**GSK3B (Glycogen synthase kinase-3 beta) in Sus scrofa [I6YP72]**

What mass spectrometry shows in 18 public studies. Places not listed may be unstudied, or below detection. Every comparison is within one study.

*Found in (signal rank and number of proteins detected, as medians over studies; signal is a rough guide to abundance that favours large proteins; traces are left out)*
- skeletal muscle  rank 760 of 3000 (1 study)
- sperm  rank 600 of 1700 (1 study)
- caudate nucleus  rank 1200 of 5100 (1 study)
- cerebral cortex  rank 1200 of 4600 (1 study)
- left ventricle  rank 1300 of 5000 (1 study)
- sperm  rank 800 of 1500 (2 studies, 790 to 810)
- right atrium  rank 1500 of 5200 (1 study)
- left atrium  rank 1600 of 5200 (1 study)
- pituitary gland  rank 1800 of 6400 (1 study)
- right ventricle  rank 1600 of 5000 (1 study)
- granulosa cells  rank 1600 of 4300 (1 study)
- pancreatic ductal organoids  rank 2400 of 8300 (1 study)
- heart left ventricle  rank 1700 of 3500 (1 study)
- pancreas  rank 2300 of 6500 (2 studies, 2200 to 2400)
- anterior pituitary cells  rank 2400 of 6400 (1 study)
- lung  rank 2200 of 4600 (1 study)
- liver  rank 2500 of 5600 (1 study)
- lung  rank 2800 of 6100 (1 study)
- lung lower lobe  rank 2100 of 3200 (1 study)

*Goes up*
- 6 months vs 0 months old, large-body Lijiang pigs, in longissimus dorsi muscle of large-body Lijiang pigs: 1.5-fold (n=3)
- 6 months vs 0 months old, small-body Lijiang pigs, in longissimus dorsi muscle of small-body Lijiang pigs: 1.7-fold (n=3)